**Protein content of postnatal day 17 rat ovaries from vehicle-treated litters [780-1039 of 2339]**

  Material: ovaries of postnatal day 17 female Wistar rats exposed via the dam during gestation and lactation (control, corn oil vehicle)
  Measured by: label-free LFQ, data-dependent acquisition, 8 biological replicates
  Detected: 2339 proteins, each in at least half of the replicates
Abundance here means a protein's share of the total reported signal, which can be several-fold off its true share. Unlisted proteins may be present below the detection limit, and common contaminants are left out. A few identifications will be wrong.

| gene | share (%) | found in |
| --- | --- | --- |
| Psma3 | 0.017 | 8/8 |
| Gfus | 0.017 | 8/8 |
| Naga | 0.017 | 8/8 |
| Ndufa4 | 0.017 | 8/8 |
| Dpp3 | 0.017 | 8/8 |
| Rpl35 | 0.017 | 8/8 |
| Serpina3n | 0.017 | 8/8 |
| Astl | 0.017 | 8/8 |
| Slc3a2 | 0.017 | 8/8 |
| Etfb | 0.017 | 8/8 |
| Asah1 | 0.017 | 8/8 |
| Rtraf | 0.017 | 8/8 |
| Tuba1c | 0.017 | 8/8 |
| Cpt2 | 0.017 | 8/8 |
| Snrpb/Snrpn | 0.017 | 8/8 |
| Atp5me | 0.017 | 8/8 |
| Grb14 | 0.017 | 8/8 |
| Ipo4 | 0.016 | 8/8 |
| Acy1a | 0.016 | 8/8 |
| Ndufs8 | 0.016 | 8/8 |
| Fga | 0.016 | 8/8 |
| Cope | 0.016 | 8/8 |
| Maoa | 0.016 | 8/8 |
| Nt5c | 0.016 | 8/8 |
| Mcm6 | 0.016 | 8/8 |
| Dync1i2 | 0.016 | 8/8 |
| Rpa2 | 0.016 | 8/8 |
| Uqcrfs1 | 0.016 | 8/8 |
| Urod | 0.016 | 8/8 |
| Parp1 | 0.016 | 8/8 |
| Ca2 | 0.016 | 8/8 |
| Col4a2 | 0.016 | 8/8 |
| Rps25 | 0.016 | 8/8 |
| Clic4 | 0.016 | 8/8 |
| Rbmxrtl/Rbmxl1 | 0.016 | 8/8 |
| Ipo7 | 0.016 | 8/8 |
| Dpysl3 | 0.016 | 8/8 |
| Prkra | 0.016 | 8/8 |
| Psmd12 | 0.016 | 8/8 |
| Nars1 | 0.016 | 8/8 |
| Col6a6 | 0.015 | 8/8 |
| Ces1c | 0.015 | 8/8 |
| Fubp1 | 0.015 | 8/8 |
| Lamc1 | 0.015 | 8/8 |
| Ndufs3 | 0.015 | 8/8 |
| Rbm8a | 0.015 | 8/8 |
| Vps29 | 0.015 | 8/8 |
| Abce1 | 0.015 | 8/8 |
| B2m | 0.015 | 8/8 |
| Cavin1 | 0.015 | 8/8 |
| Dlat | 0.015 | 8/8 |
| Oat | 0.015 | 8/8 |
| Sec23b | 0.015 | 8/8 |
| Nasp | 0.015 | 8/8 |
| Sri | 0.015 | 8/8 |
| Fabp4 | 0.015 | 8/8 |
| Fbln5 | 0.015 | 8/8 |
| Fkbp9 | 0.015 | 8/8 |
| Lars1 | 0.015 | 8/8 |
| Ttll12 | 0.015 | 8/8 |
| Ctbp1 | 0.015 | 8/8 |
| Usp7 | 0.015 | 8/8 |
| P3h1 | 0.015 | 8/8 |
| Cops7a | 0.015 | 8/8 |
| Rsu1 | 0.015 | 8/8 |
| Capn2 | 0.015 | 8/8 |
| Dkc1 | 0.015 | 8/8 |
| AABR07048397.1 | 0.015 | 8/8 |
| Rps21 | 0.015 | 8/8 |
| Gmfb | 0.015 | 8/8 |
| Dnm2 | 0.014 | 8/8 |
| Ccar2 | 0.014 | 8/8 |
| Rpl26 | 0.014 | 8/8 |
| Adsl | 0.014 | 8/8 |
| Lrrc47 | 0.014 | 8/8 |
| Anxa11 | 0.014 | 8/8 |
| Tyms | 0.014 | 8/8 |
| Eif3g | 0.014 | 8/8 |
| Ctnna1 | 0.014 | 8/8 |
| F2 | 0.014 | 8/8 |
| Cnpy2 | 0.014 | 8/8 |
| Adprh | 0.014 | 8/8 |
| H2afy2 | 0.014 | 8/8 |
| Thop1 | 0.014 | 8/8 |
| Cstb | 0.014 | 8/8 |
| Ewsr1 | 0.014 | 8/8 |
| Cox4i1 | 0.014 | 8/8 |
| Ivd | 0.014 | 8/8 |
| Rcn1 | 0.014 | 8/8 |
| Aimp2 | 0.014 | 8/8 |
| Ctbp2 | 0.014 | 8/8 |
| Mars1 | 0.014 | 8/8 |
| Serpinf1 | 0.014 | 8/8 |
| Add3 | 0.014 | 8/8 |
| H1-0 | 0.014 | 8/8 |
| Pter | 0.014 | 8/8 |
| Gps1 | 0.014 | 8/8 |
| Naca | 0.014 | 8/8 |
| Rps27l | 0.014 | 8/8 |
| Gusb | 0.014 | 8/8 |
| Mat2a | 0.014 | 8/8 |
| Ilf3 | 0.014 | 8/8 |
| Cnp | 0.014 | 8/8 |
| Mylk | 0.014 | 8/8 |
| Tnpo1 | 0.014 | 8/8 |
| Atp6v1a | 0.014 | 8/8 |
| Csrp1 | 0.014 | 8/8 |
| Mri1 | 0.014 | 8/8 |
| Ruvbl2 | 0.014 | 8/8 |
| Pgm3 | 0.014 | 8/8 |
| Fabp5 | 0.013 | 8/8 |
| Alg2 | 0.013 | 8/8 |
| Oxct1 | 0.013 | 8/8 |
| Raver1 | 0.013 | 8/8 |
| Dctn2 | 0.013 | 8/8 |
| Zp4 | 0.013 | 8/8 |
| Pgm2 | 0.013 | 8/8 |
| Map2k1 | 0.013 | 8/8 |
| Cops4 | 0.013 | 8/8 |
| Bag6 | 0.013 | 8/8 |
| Cyrib | 0.013 | 8/8 |
| Ezr | 0.013 | 8/8 |
| Gaa | 0.013 | 8/8 |
| Gart | 0.013 | 8/8 |
| Pds5a | 0.013 | 8/8 |
| Mtrex | 0.013 | 8/8 |
| Hnrnph2 | 0.013 | 8/8 |
| Tars1 | 0.013 | 8/8 |
| Wars1 | 0.013 | 8/8 |
| Ndufa11 | 0.013 | 8/8 |
| Dnmt3a | 0.013 | 8/8 |
| Plod3 | 0.013 | 8/8 |
| Micos10 | 0.012 | 8/8 |
| Celf2 | 0.012 | 8/8 |
| Pir | 0.012 | 8/8 |
| Fkbp2 | 0.012 | 8/8 |
| Nid2 | 0.012 | 8/8 |
| St13 | 0.012 | 8/8 |
| Atox1 | 0.012 | 8/8 |
| Snrpa | 0.012 | 8/8 |
| Cops2 | 0.012 | 8/8 |
| Fxr1 | 0.012 | 8/8 |
| Abhd4 | 0.012 | 8/8 |
| Dcps | 0.012 | 8/8 |
| Creg1 | 0.012 | 8/8 |
| Apool | 0.012 | 8/8 |
| Eif2s1 | 0.012 | 8/8 |
| Ranbp2 | 0.012 | 8/8 |
| Aldh1b1 | 0.012 | 8/8 |
| Nmt2 | 0.012 | 8/8 |
| Snrpd2 | 0.012 | 8/8 |
| Man2a1 | 0.012 | 8/8 |
| Bsg | 0.012 | 8/8 |
| Coro1b | 0.012 | 8/8 |
| Erap1 | 0.012 | 8/8 |
| Lypla2 | 0.012 | 8/8 |
| Nsfl1c | 0.012 | 8/8 |
| Pck2 | 0.012 | 8/8 |
| Ctnnb1 | 0.012 | 8/8 |
| Farsb | 0.012 | 8/8 |
| Fadd | 0.012 | 6/8 |
| Hsdl2 | 0.012 | 8/8 |
| Capza2 | 0.012 | 8/8 |
| Iars1 | 0.012 | 8/8 |
| Cox6c2 | 0.012 | 8/8 |
| Nucb1 | 0.011 | 8/8 |
| Nomo1 | 0.011 | 8/8 |
| Acp1 | 0.011 | 8/8 |
| Tubb3 | 0.011 | 8/8 |
| Skic8 | 0.011 | 8/8 |
| Glyr1 | 0.011 | 8/8 |
| Pdia5 | 0.011 | 8/8 |
| Xrn2 | 0.011 | 8/8 |
| LOC685596 | 0.011 | 8/8 |
| Map4 | 0.011 | 8/8 |
| Cpt1a | 0.011 | 8/8 |
| Man2b1 | 0.011 | 8/8 |
| Pc | 0.011 | 8/8 |
| Rbm14 | 0.011 | 8/8 |
| Nmt1 | 0.011 | 8/8 |
| Ube2v1 | 0.011 | 8/8 |
| Lgals3 | 0.011 | 8/8 |
| Fam120a | 0.011 | 8/8 |
| Pepd | 0.011 | 8/8 |
| Lamb1 | 0.011 | 8/8 |
| Sf3b5 | 0.011 | 8/8 |
| Sf3a2 | 0.011 | 8/8 |
| Cyb5a | 0.011 | 8/8 |
| Arpc3 | 0.011 | 8/8 |
| Parva | 0.011 | 8/8 |
| Cp | 0.011 | 8/8 |
| Ubap2l | 0.011 | 8/8 |
| Dpy30 | 0.011 | 8/8 |
| Pdcd4 | 0.011 | 8/8 |
| Galm | 0.011 | 8/8 |
| Tmed9 | 0.011 | 8/8 |
| Ppt1 | 0.011 | 8/8 |
| Tomm70 | 0.011 | 8/8 |
| Arf5 | 0.011 | 8/8 |
| Mcm2 | 0.011 | 8/8 |
| Mat2b | 0.011 | 8/8 |
| Ssr1 | 0.011 | 8/8 |
| Nt5dc2 | 0.011 | 8/8 |
| Ddx42 | 0.011 | 8/8 |
| Suclg2 | 0.011 | 8/8 |
| Bzw1 | 0.011 | 8/8 |
| Dhfr | 0.01 | 8/8 |
| Lpp | 0.01 | 8/8 |
| Cul4b | 0.01 | 8/8 |
| Scfd1 | 0.01 | 8/8 |
| Pafah1b1 | 0.01 | 8/8 |
| Hdac1 | 0.01 | 8/8 |
| Snrpf | 0.01 | 8/8 |
| Pabpn1 | 0.01 | 8/8 |
| Ckap4 | 0.01 | 8/8 |
| Hspb1 | 0.01 | 8/8 |
| Ndufs2 | 0.01 | 8/8 |
| Sfxn3 | 0.01 | 8/8 |
| Pcolce | 0.01 | 8/8 |
| Snrpg | 0.01 | 8/8 |
| Ugp2 | 0.01 | 8/8 |
| Pdxk | 0.01 | 8/8 |
| Raly | 0.01 | 8/8 |
| Elob | 0.01 | 8/8 |
| Mdp1 | 0.01 | 8/8 |
| Nop56 | 0.01 | 8/8 |
| Gatm | 0.01 | 8/8 |
| Anxa4 | 0.01 | 8/8 |
| Hnrnpul2 | 0.01 | 8/8 |
| Txndc17 | 0.01 | 8/8 |
| Acadvl | 0.01 | 8/8 |
| Psmd5 | 0.01 | 8/8 |
| Rpl19 | 0.01 | 8/8 |
| Rps28 | 0.01 | 8/8 |
| C4 | 0.01 | 8/8 |
| Scp2 | 0.01 | 8/8 |
| Dlst | 0.0099 | 8/8 |
| Tpd52l2 | 0.0099 | 8/8 |
| Ide | 0.0098 | 8/8 |
| Pura | 0.0098 | 8/8 |
| G3bp2 | 0.0098 | 8/8 |
| Acaa1b/Acaa1a | 0.0097 | 8/8 |
| Qki | 0.0097 | 8/8 |
| Arap1 | 0.0097 | 8/8 |
| Fam98b | 0.0097 | 8/8 |
| Lrpap1 | 0.0097 | 8/8 |
| Pitrm1 | 0.0096 | 8/8 |
| Dynll1 | 0.0096 | 8/8 |
| Atp6v1b2 | 0.0096 | 8/8 |
| Hdgfl3 | 0.0096 | 8/8 |
| Stat5b | 0.0096 | 8/8 |
| Ambp | 0.0096 | 8/8 |
| Gorasp2 | 0.0096 | 8/8 |
| Pfkm | 0.0095 | 8/8 |
| Grsf1 | 0.0095 | 8/8 |
| Ptpn11 | 0.0095 | 8/8 |
| Gstt1 | 0.0095 | 8/8 |
| Anxa3 | 0.0095 | 8/8 |
| Rpl37a | 0.0094 | 8/8 |
| Arl3 | 0.0094 | 8/8 |